**Xpr1 – Solute carrier family 53 member 1 in Rattus norvegicus**

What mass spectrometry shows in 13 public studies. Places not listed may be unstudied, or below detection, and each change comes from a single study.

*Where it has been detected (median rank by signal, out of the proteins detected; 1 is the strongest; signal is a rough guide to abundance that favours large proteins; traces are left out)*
- cardiomyocytes [rank 1500 of 4700 (2 studies, 1500 to 1600)]
- atrial cardiomyocytes [rank 2500 of 4400 (1 study)]
- hippocampus [rank 3600 of 7300 (2 studies, 3200 to 4000)]
- glomerulus [rank 3500 of 6200 (1 study)]
- cortical neurons [rank 3100 of 4700 (1 study)]
- nucleus accumbens [rank 3600 of 5900 (2 studies, 2100 to 5100)]
- kidney tubules [rank 4000 of 5900 (1 study)]
- NR8383 cells [rank 4100 of 6000 (1 study)]
- neurointermediate lobe of pituitary [rank 4700 of 6800 (1 study)]

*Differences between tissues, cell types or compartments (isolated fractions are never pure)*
- Rattus norvegicus INS-1E cells | nucleus vs total lysate | 4.7× higher (n=3)

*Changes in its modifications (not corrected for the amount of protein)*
- S644 and/or S646 phosphorylation (A0A0G2JXZ7): differentiated rat L6 myotubes | TPA vs untreated | 24× higher (n=3)
- S644 and/or S646 phosphorylation (A0A0G2JXZ7): differentiated rat L6 myotubes | hyperosmotic stress vs untreated | 4.5× higher (n=3)